Leaf proteome of the Passiflora edulis × P. setacea hybrid before virus inoculation [1-233 of 466]

Leaves were taken from an interspecific passion fruit hybrid between the susceptible yellow passion fruit (Passiflora edulis) and the wild relative P. setacea. They were sampled just before inoculation with cowpea aphid-borne mosaic virus (CABMV), a potyvirus that causes passion fruit woodiness disease. Proteins were identified by matching peptides to sequences of poplar (Populus trichocarpa), a relative in the same plant order, so names and gene codes refer to the poplar homologues.

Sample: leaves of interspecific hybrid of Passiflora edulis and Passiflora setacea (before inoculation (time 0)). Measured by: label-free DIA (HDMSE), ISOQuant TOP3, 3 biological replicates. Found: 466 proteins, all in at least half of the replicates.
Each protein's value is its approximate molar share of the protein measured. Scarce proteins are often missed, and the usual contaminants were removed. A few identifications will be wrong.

rank	gene	accession	description	abundance (%)	found in
1	rbcL	A0A0A0V020	Ribulose bisphosphate carboxylase large chain	6.2	3/3
2	POPTR_010G200500v3	A0A2K1YX75	Uncharacterized protein	2.7	3/3
3	POPTR_002G189300v3	B9GSZ2	Chlorophyll a-b binding protein, chloroplastic	2.2	3/3
4	POPTR_011G079500v3	B9I107	Chlorophyll a-b binding protein, chloroplastic	2	3/3
5	POPTR_014G165100v3	B9IAR5	Chlorophyll a-b binding protein, chloroplastic	1.8	3/3
6	psaC	A0A0A0V061	Photosystem I iron-sulfur center	1.8	3/3
7	psbD	A4GYQ4	Photosystem II D2 protein	1.4	3/3
8	POPTR_019G038200v3	U5FGH5	Uncharacterized protein	1.3	3/3
9	POPTR_007G015500v3	B9HFI4	Fructose-bisphosphate aldolase	1.2	3/3
10	atpB	A4GYR7	ATP synthase subunit beta, chloroplastic	1.2	3/3
11	POPTR_010G171500v3	B9HY29	Phosphoglycerate kinase	1.2	3/3
12	psbC	A0A0A0UYQ3	Photosystem II CP43 reaction center protein	1.2	3/3
13	POPTR_013G142800v3	A0A2K1Y5M6	ATP synthase subunit alpha, mitochondrial	1.1	3/3
14	POPTR_007G033700v3	A0A2K1ZNL9	Uncharacterized protein	1	3/3
15	POPTR_005G130400v3	A0A2K2AG40	Uncharacterized protein	1	3/3
16	POPTR_014G172400v3	A9PE75	Chlorophyll a-b binding protein, chloroplastic	1	3/3
17	POPTR_008G171200v3	A0A2K1ZIR8	Uncharacterized protein	1	3/3
18	POPTR_008G058500v3	A0A2K1ZCI2	Ribulose bisphosphate carboxylase/oxygenase activase, chloroplastic	0.99	3/3
19	POPTR_013G102100v3	A9P8D8	Glutaredoxin-dependent peroxiredoxin	0.98	3/3
20	POPTR_005G251600v3	A0A2K2AMB3	Catalase	0.97	3/3
21	A9PAB9	A9PAB9	thioredoxin-dependent peroxiredoxin	0.94	3/3
22	POPTR_001G309500v3	A0A2K2C6F2	Uncharacterized protein	0.9	3/3
23	POPTR_002G055700v3	A9PGP9	23 kDa subunit of oxygen evolving system of photosystem II	0.86	3/3
24	POPTR_001G335800v3	B9GJB1	Glyceraldehyde-3-phosphate dehydrogenase	0.78	3/3
25	POPTR_012G088200v3	A0A2K1YB03	Cell division cycle protein 48 homolog	0.78	3/3
26	POPTR_013G061800v3	A0A2K1Y1U0	Uncharacterized protein	0.77	3/3
27	psaB	A0A0A0UXZ8	Photosystem I P700 chlorophyll a apoprotein A2	0.76	3/3
28	POPTR_006G165700v3	A9P9U1	Fructose-bisphosphate aldolase	0.75	3/3
29	POPTR_015G080600v3	B9IEV5	Cell division cycle protein 48 homolog	0.75	3/3
30	psbB	A4GYT7	Photosystem II CP47 reaction center protein	0.74	3/3
31	psbA	A0A0A0UXY4	Photosystem II protein D1	0.73	3/3
32	POPTR_001G110200v3	B9GKN8	Elongation factor Tu	0.73	3/3
33	POPTR_008G084500v3	B9HI53	Phosphoglycerate kinase	0.66	3/3
34	POPTR_010G029100v3	B9HY85	Glutamine synthetase	0.63	3/3
35	POPTR_004G213400v3	A0A2K2AY50	RuBisCO large subunit-binding protein subunit alpha	0.59	3/3
36	POPTR_018G086700v3	A0A2K1WY16	Malic enzyme	0.57	3/3
37	POPTR_010G071000v3	A0A2K1YQ82	Malate dehydrogenase	0.57	3/3
38	POPTR_001G002500v3	A9PF58	RuBisCO large subunit-binding protein subunit beta, chloroplastic	0.56	3/3
39	POPTR_002G146300v3	B9GPE7	transketolase	0.54	3/3
40	POPTR_010G116600v3	B9HWA2	ATP synthase subunit beta	0.54	3/3
41	POPTR_013G135500v3	B9I5K3	NADPH-protochlorophyllide oxidoreductase	0.53	3/3
42	POPTR_010G218700v3	A0A2K1YY83	Elongation factor 1-alpha	0.51	3/3
43	atp1	A0A0A0UXY0	ATP synthase subunit alpha	0.5	3/3
44	POPTR_015G110000v3	A0A2K1XLF2	Clp R domain-containing protein	0.5	3/3
45	POPTR_001G046600v3	A0A2K2BSE6	40S ribosomal protein S12	0.5	3/3
46	POPTR_014G068200v3	A0A2K1XRI8	Uncharacterized protein	0.5	3/3
47	POPTR_005G154600v3	A0A2K2AH68	ATP synthase subunit alpha	0.49	3/3
48	POPTR_018G020600v3	A0A2K1WUH9	NADP-dependent glyceraldehyde-3-phosphate dehydrogenase	0.48	3/3
49	POPTR_006G229300v3	B9HDN2	Glycine cleavage system P protein	0.48	3/3
50	POPTR_008G042700v3	A0A2K1ZBK5	Uncharacterized protein	0.48	3/3
51	POPTR_007G069600v3	A0A2K1ZQG9	Uncharacterized protein	0.46	3/3
52	POPTR_008G054000v3	B9HMG2	Uncharacterized protein	0.45	3/3
53	POPTR_005G112900v3	B9MXF5	Ferredoxin--NADP reductase, chloroplastic	0.45	3/3
54	A9PI11	A9PI11	Photosystem I reaction center subunit II, chloroplastic	0.44	3/3
55	POPTR_001G081500v3	A9PI20	Photosystem I reaction center subunit III	0.44	3/3
56	POPTR_009G085100v3	A0A2K1Z4X9	Tubulin alpha chain	0.44	3/3
57	POPTR_006G137500v3	B9HAD0	Peroxiredoxin Q, chloroplastic	0.43	3/3
58	POPTR_011G162500v3	B9N5R3	Tubulin beta chain	0.43	3/3
59	POPTR_004G182000v3	B9H1P7	Chitin-binding type-1 domain-containing protein	0.43	3/3
60	POPTR_001G394400v3	A9PFI8	(S)-2-hydroxy-acid oxidase	0.43	3/3
61	POPTR_013G007000v3	A9PF14	Uncharacterized protein	0.43	3/3
62	POPTR_009G130100v3	A9P8B6	Peptidyl-prolyl cis-trans isomerase	0.42	3/3
63	POPTR_016G086500v3	A0A2K1XCV4	Uncharacterized protein	0.42	3/3
64	POPTR_001G348900v3	A0A2K2C8H8	Carbonic anhydrase	0.41	3/3
65	POPTR_009G015400v3	A0A2K1Z172	Uncharacterized protein	0.41	3/3
66	POPTR_006G116800v3	A9PIJ2	phosphopyruvate hydratase	0.39	3/3
67	A9PF03	A9PF03	Glyceraldehyde-3-phosphate dehydrogenase	0.39	3/3
68	POPTR_003G222400v3	A0A2K2BAY5	Uncharacterized protein	0.39	3/3
69	POPTR_002G185200v3	A0A2K2BKT7	Peptidyl-prolyl cis-trans isomerase	0.39	3/3
70	POPTR_004G224400v3	A0A2K2AYP2	Uncharacterized protein	0.38	3/3
71	POPTR_018G145200v3	A9PBW0	Ribosomal protein L12	0.38	3/3
72	POPTR_002G053000v3	B9GSN8	NAD-dependent epimerase/dehydratase domain-containing protein	0.38	3/3
73	POPTR_002G007100v3	A0A2K2BBG2	Glyceraldehyde-3-phosphate dehydrogenase	0.36	3/3
74	POPTR_002G021500v3	A9P9C8	Peptidyl-prolyl cis-trans isomerase	0.36	3/3
75	POPTR_006G130900v3	A9PH67	Elongation factor 1-alpha	0.35	3/3
76	POPTR_007G057200v3	A0A2K1ZPX2	Ferredoxin--NADP reductase, chloroplastic	0.35	3/3
77	POPTR_005G040700v3	A0A2K2ABB5	Histone H2A	0.35	3/3
78	POPTR_007G071300v3	B9HGM0	Photosystem II stability/assembly factor	0.34	3/3
79	POPTR_0022s00530g	U7E2Z8	Stromal 70 kDa heat shock-related family protein	0.34	3/3
80	POPTR_015G101100v3	B9IFG3	glutamate-1-semialdehyde 2,1-aminomutase	0.34	3/3
81	POPTR_004G208100v3	A0A2K2AXR7	Uncharacterized protein	0.33	3/3
82	POPTR_005G206700v3	A0A2K2AJR2	Uncharacterized protein	0.33	3/3
83	POPTR_006G138600v3	A9PIF1	20 kDa chaperonin, chloroplastic	0.32	3/3
84	POPTR_010G045100v3	B9HTU4	Aminotransferase class I/classII large domain-containing protein	0.32	3/3
85	POPTR_019G063100v3	A0A2K1WQJ9	Chlorophyll a-b binding protein, chloroplastic	0.31	3/3
86	THI1	A9PEX2	Thiamine thiazole synthase, chloroplastic	0.31	3/3
87	POPTR_010G193300v3	A9PF94	Sedoheptulose-1,7-bisphosphatase, chloroplastic	0.31	3/3
88	POPTR_003G195500v3	B9GWZ3	Peptidase A1 domain-containing protein	0.3	3/3
89	POPTR_010G254700v3	A0A2K1Z065	Uncharacterized protein	0.3	3/3
90	POPTR_013G004100v3	A0A2K1XYS2	S-adenosylmethionine synthase	0.29	3/3
91	POPTR_001G471900v3	A9PHN7	Photosystem I reaction center subunit V, chloroplastic	0.29	3/3
92	POPTR_015G032600v3	B9N3A0	EF-hand domain-containing protein	0.29	3/3
93	POPTR_010G136800v3	A0A2K1YTL5	Uncharacterized protein	0.29	3/3
94	POPTR_0021s00380g	U7E312	Aminomethyltransferase	0.29	3/3
95	POPTR_001G407100v3	B9N576	Chlorophyll a-b binding protein, chloroplastic	0.28	3/3
96	POPTR_008G056300v3	A0A2K1ZCD3	Uncharacterized protein	0.28	3/3
97	POPTR_002G083500v3	A9PIG1	Photosystem II 22 kDa protein, chloroplastic	0.28	3/3
98	POPTR_0274s002001g	U7E1N4	S-adenosylmethionine synthase	0.28	3/3
99	POPTR_005G010300v3	A0A2K2AA07	Uncharacterized protein	0.27	3/3
100	A9PEY8	A9PEY8	Carbonic anhydrase	0.27	3/3
101	POPTR_008G002900v3	U5G6W7	Serine hydroxymethyltransferase	0.27	3/3
102	POPTR_015G131100v3	A0A2K1XMA3	Uncharacterized protein	0.27	3/3
103	POPTR_001G403300v3	A0A2K2CBC6	NADPH-protochlorophyllide oxidoreductase	0.27	3/3
104	POPTR_004G073600v3	B9H3L5	Histidine kinase/HSP90-like ATPase domain-containing protein	0.26	3/3
105	POPTR_005G100400v3	U5GBH2	Catalase	0.26	3/3
106	petA	A0A0A0V026	Cytochrome f	0.26	3/3
107	POPTR_003G220300v3	A0A2K2BAT9	Tubulin alpha chain	0.26	3/3
108	POPTR_001G104600v3	A0A2K2BVI2	Tubulin beta chain	0.25	3/3
109	POPTR_011G096300v3	A0A2K1YHX7	Malate dehydrogenase	0.25	3/3
110	POPTR_012G103000v3	A0A2K1YBR3	Uncharacterized protein	0.24	3/3
111	A9PGV9	A9PGV9	NADP-dependent oxidoreductase domain-containing protein	0.24	3/3
112	POPTR_014G140500v3	A0A2K1XVE4	Glyceraldehyde-3-phosphate dehydrogenase	0.24	3/3
113	POPTR_007G065700v3	A0A2K1ZQA5	Uncharacterized protein	0.24	3/3
114	POPTR_003G143600v3	B9GXU0	Uncharacterized protein	0.24	3/3
115	POPTR_018G084800v3	A0A2K1WXY5	Lactoylglutathione lyase	0.23	3/3
116	POPTR_001G244800v3	A9PH50	NAD(P)-binding domain-containing protein	0.23	3/3
117	POPTR_011G063400v3	B9I1P3	Mg-protoporphyrin IX chelatase	0.23	3/3
118	POPTR_013G056800v3	A0A2K1Y1J1	Tubulin alpha chain	0.23	3/3
119	POPTR_005G209500v3	A0A2K2AJY2	NAD-dependent epimerase/dehydratase domain-containing protein	0.22	3/3
120	POPTR_002G141700v3	B9GPA3	Malate dehydrogenase	0.22	3/3
121	POPTR_004G162400v3	A0A2K2AVK0	Fructose-bisphosphate aldolase	0.22	3/3
122	POPTR_011G023900v3	A0A2K1YEL7	Uncharacterized protein	0.21	3/3
123	POPTR_014G139500v3	A0A2K1XVF2	AAA+ ATPase domain-containing protein	0.21	3/3
124	POPTR_006G250300v3	A0A2K2A7Z7	GTP-binding nuclear protein	0.21	3/3
125	psaA	A0A0A0V4M9	Photosystem I P700 chlorophyll a apoprotein A1	0.21	3/3
126	POPTR_009G009300v3	A0A2K1Z0T4	Uncharacterized protein	0.21	3/3
127	POPTR_001G134000v3	B9MUA4	Phosphoribulokinase	0.21	3/3
128	POPTR_003G043700v3	A0A2K2B1D8	RNA helicase	0.21	3/3
129	SuSy1	E5DW32	Sucrose synthase	0.21	3/3
130	POPTR_008G041000v3	A0A2K1ZBG6	Chlorophyll a-b binding protein, chloroplastic	0.21	3/3
131	A9PCX3	A9PCX3	Serine hydroxymethyltransferase	0.2	3/3
132	POPTR_001G069100v3	A9P8F6	40S ribosomal protein S27	0.2	3/3
133	POPTR_010G191200v3	A0A2K1YWN6	60S acidic ribosomal protein P0	0.2	3/3
134	POPTR_005G186800v3	A9PEM7	Thioredoxin domain-containing protein	0.2	3/3
135	POPTR_004G031500v3	A9PFR3	16 kDa subunit of oxygen evolving system of photosystem II	0.2	3/3
136	POPTR_009G047700v3	A0A2K1Z2V3	alanine--glyoxylate transaminase	0.2	3/3
137	POPTR_013G040600v3	A0A2K1Y0Q9	NAD-dependent epimerase/dehydratase domain-containing protein	0.2	3/3
138	POPTR_004G196500v3	A0A2K2AX63	Uncharacterized protein	0.2	3/3
139	POPTR_006G086800v3	B9HBN0	NAD(P)-binding domain-containing protein	0.2	3/3
140	POPTR_016G106900v3	A9PGB1	fructose-bisphosphatase	0.19	3/3
141	POPTR_008G084400v3	A9P828	Phosphoglycerate kinase	0.19	3/3
142	POPTR_008G126600v3	A0A2K1ZG69	Uncharacterized protein	0.19	3/3
143	POPTR_001G466000v3	A0A2K2CE63	Uncharacterized protein	0.18	3/3
144	POPTR_019G042600v3	A0A2K1WPE9	Uncharacterized protein	0.18	3/3
145	POPTR_006G099500v3	B9HCM1	Chlorophyll a-b binding protein, chloroplastic	0.18	3/3
146	POPTR_009G031200v3	A0A2K1Z1Z7	Uncharacterized protein	0.18	3/3
147	POPTR_009G137800v3	A9PCK1	Vacuolar proton pump subunit B	0.17	3/3
148	POPTR_013G009500v3	A0A2K1XZ41	Uncharacterized protein	0.17	3/3
149	A9PGH7	A9PGH7	NADP-dependent glyceraldehyde-3-phosphate dehydrogenase	0.17	3/3
150	POPTR_016G036900v3	A0A2K1XA99	Uncharacterized protein	0.17	3/3
151	POPTR_018G027600v3	A0A2K1WUY4	Uncharacterized protein	0.17	3/3
152	POPTR_011G165000v3	B9N5P0	Fructose-bisphosphate aldolase	0.17	3/3
153	A9PHQ2	A9PHQ2	Clp R domain-containing protein	0.16	3/3
154	POPTR_008G179300v3	A0A2K1ZJ59	Glyceraldehyde-3-phosphate dehydrogenase	0.16	3/3
155	POPTR_009G081600v3	A0A2K1Z4Q3	Malate dehydrogenase	0.16	3/3
156	POPTR_002G239700v3	A0A2K2BNL0	Photosystem I reaction center subunit XI, chloroplastic	0.16	3/3
157	POPTR_013G127800v3	U5FWD6	Cysteine synthase	0.16	3/3
158	POPTR_016G136100v3	A0A2K1XF74	Uncharacterized protein	0.16	3/3
159	POPTR_009G040200v3	A0A2K1Z2E5	Tubulin beta chain	0.16	3/3
160	POPTR_016G003400v3	A0A2K1X8L9	Uncharacterized protein	0.16	3/3
161	POPTR_003G052500v3	A9PG57	Photosystem I reaction center subunit VI	0.15	3/3
162	A9PC77	A9PC77	40S ribosomal protein SA	0.15	3/3
163	POPTR_003G204600v3	B9GWA4	ADP/ATP translocase	0.15	3/3
164	A9PGD4	A9PGD4	Chlorophyll a-b binding protein, chloroplastic	0.15	3/3
165	POPTR_004G009600v3	A0A2K2AN88	Aminomethyltransferase	0.15	3/3
166	POPTR_001G346100v3	A9PBU0	Ribosomal protein L7/L12 C-terminal domain-containing protein	0.15	3/3
167	POPTR_010G153500v3	A0A2K1YUG7	S-adenosylmethionine synthase	0.15	3/3
168	POPTR_001G087500v3	A0A2K2BUL0	Uncharacterized protein	0.15	3/3
169	POPTR_019G048900v3	A0A2K1WPR3	Uroporphyrinogen decarboxylase	0.15	3/3
170	POPTR_013G148900v3	B9I6H7	Cytochrome b6-f complex iron-sulfur subunit	0.14	3/3
171	POPTR_001G034400v3	A9P8T1	NAC-A/B domain-containing protein	0.14	3/3
172	POPTR_005G123900v3	B9MXP7	Succinate dehydrogenase [ubiquinone] flavoprotein subunit, mitochondrial	0.14	3/3
173	POPTR_012G129300v3	A0A2K1YCU4	phosphopyruvate hydratase	0.14	3/3
174	TUB15	J9RM50	Beta-tubulin	0.14	3/3
175	POPTR_013G161500v3	B9I794	CBS domain-containing protein	0.14	3/3
176	POPTR_010G125800v3	B9HWI3	Galactose mutarotase N-terminal barrel domain-containing protein	0.13	3/3
177	POPTR_009G082100v3	A0A2K1Z4U0	Uncharacterized protein	0.13	3/3
178	POPTR_0018s14250g	B9N843	Biotin carboxylase 2, chloroplastic	0.13	3/3
179	POPTR_002G009800v3	A0A2K2BBL8	Catalase	0.13	3/3
180	A9PBH6	A9PBH6	Enoyl-[acyl-carrier-protein] reductase [NADH], chloroplastic	0.13	3/3
181	POPTR_003G046200v3	A0A2K2B1J7	Pectin acetylesterase	0.13	3/3
182	POPTR_014G171800v3	A9PF44	Glucose-1-phosphate adenylyltransferase	0.13	3/3
183	POPTR_005G254100v3	A0A2K2AMG8	Uncharacterized protein	0.13	3/3
184	POPTR_004G102500v3	A0A2K2ASN9	Uncharacterized protein	0.12	3/3
185	A9PEG0	A9PEG0	allene-oxide cyclase	0.12	3/3
186	POPTR_008G005000v3	B9HK35	V-type proton ATPase catalytic subunit A	0.12	3/3
187	POPTR_011G052700v3	U5FYE1	Ketol-acid reductoisomerase	0.12	3/3
188	POPTR_005G053000v3	A0A2K2AC18	Uncharacterized protein	0.12	3/3
189	POPTR_001G218700v3	A0A2K2C1M8	Uncharacterized protein	0.12	3/3
190	POPTR_008G166800v3	A0A2K1ZIH1	Malate dehydrogenase	0.12	3/3
191	POPTR_006G114800v3	A0A2K2A0J1	Uncharacterized protein	0.12	3/3
192	POPTR_015G041300v3	B9IE97	Glycoside hydrolase	0.12	3/3
193	POPTR_001G015500v3	A0A2K2BQT8	Lipoxygenase	0.12	3/3
194	POPTR_014G164900v3	A0A2K1XWY9	Uncharacterized protein	0.12	3/3
195	POPTR_003G099400v3	A0A2K2B4L1	Phosphoribulokinase	0.12	3/3
196	POPTR_018G049100v3	A0A2K1WW00	Uncharacterized protein	0.12	3/3
197	POPTR_018G022200v3	A0A2K1WUL1	Aspartate aminotransferase	0.12	3/3
198	POPTR_010G089400v3	A0A2K1YR52	Uncharacterized protein	0.12	3/3
199	POPTR_015G041600v3	A9P926	Uncharacterized protein	0.12	3/3
200	POPTR_017G059400v3	A0A2K1X3W5	Adenosylhomocysteinase	0.12	3/3
201	POPTR_009G056900v3	A9P8D2	40S ribosomal protein S8	0.11	3/3
202	POPTR_007G026400v3	A0A2K1ZNA1	Succinate dehydrogenase [ubiquinone] flavoprotein subunit, mitochondrial	0.11	3/3
203	POPTR_011G122400v3	A0A2K1YJ84	NADPH-protochlorophyllide oxidoreductase	0.11	3/3
204	POPTR_014G153400v3	A0A2K1XW82	Aconitate hydratase	0.11	3/3
205	POPTR_005G092600v3	A9P953	ATP-dependent Clp protease proteolytic subunit	0.11	3/3
206	POPTR_015G007100v3	A0A2K1XG14	Uncharacterized protein	0.11	3/3
207	POPTR_010G224300v3	A0A2K1YYL4	Uncharacterized protein	0.11	3/3
208	POPTR_015G038800v3	B9IEC1	Tubulin beta chain	0.11	3/3
209	POPTR_004G014800v3	B9H1A7	F-ATPase gamma subunit	0.11	3/3
210	POPTR_002G252900v3	A0A2K2BPC5	Uncharacterized protein	0.11	3/3
211	POPTR_008G077400v3	A0A2K1ZDK6	phosphoglycolate phosphatase	0.1	3/3
212	POPTR_012G068800v3	B9I2Y8	Geranylgeranyl diphosphate reductase, chloroplastic	0.1	3/3
213	POPTR_006G197700v3	A0A2K2A4Z2	Uncharacterized protein	0.1	3/3
214	POPTR_017G102000v3	A0A2K1X5Z6	malate dehydrogenase	0.1	3/3
215	POPTR_001G056700v3	U5GPD6	Chlorophyll a-b binding protein, chloroplastic	0.1	3/3
216	POPTR_005G115300v3	A9PA83	Histone H4	0.1	3/3
217	POPTR_002G171700v3	B9GR19	Peptidase A1 domain-containing protein	0.099	3/3
218	POPTR_001G060200v3	A0A2K2BT42	Peptidyl-prolyl cis-trans isomerase	0.098	3/3
219	POPTR_017G017500v3	A0A2K1X1Z7	Peptidylprolyl isomerase	0.098	3/3
220	POPTR_011G079700v3	A0A2K1YH41	3-oxoacyl-[acyl-carrier-protein] synthase	0.097	3/3
221	POPTR_001G042700v3	B9N9W6	Heat shock 70 kDa protein	0.097	3/3
222	POPTR_010G055400v3	U5FXZ4	Glyceraldehyde-3-phosphate dehydrogenase	0.097	3/3
223	POPTR_006G100500v3	B9HCW7	PdxS/SNZ N-terminal domain-containing protein	0.096	3/3
224	POPTR_006G125500v3	A0A2K2A173	Uncharacterized protein	0.095	3/3
225	POPTR_013G006100v3	A0A2K1XYX6	Uncharacterized protein	0.095	3/3
226	POPTR_007G146600v3	B9HGA2	Guanosine nucleotide diphosphate dissociation inhibitor	0.095	3/3
227	POPTR_006G123200v3	A0A2K2A124	S-adenosylmethionine synthase	0.094	3/3
228	POPTR_008G112700v3	A0A2K1ZFI3	Uncharacterized protein	0.094	3/3
229	POPTR_004G074400v3	U5GHY0	UTP--glucose-1-phosphate uridylyltransferase	0.093	3/3
230	POPTR_016G109300v3	B9IG29	Tubulin beta chain	0.093	3/3
231	POPTR_012G102400v3	A0A2K1YBP7	GH18 domain-containing protein	0.092	3/3
232	POPTR_002G013700v3	B9GQ47	Uncharacterized protein	0.092	2/3
233	POPTR_014G071700v3	A0A2K1XRP8	Uncharacterized protein	0.091	3/3

The most abundant proteins belong to photosynthesis: the RuBisCO large chain, several chlorophyll a-b binding proteins, photosystem I and II core subunits, and Calvin cycle and glycolytic enzymes such as aldolase, phosphoglycerate kinase and GAPDH. Antioxidant enzymes, including catalase and several peroxiredoxins, also rank high. Entries called 'uncharacterized' are poplar gene models without an annotated function, not unknown Passiflora proteins.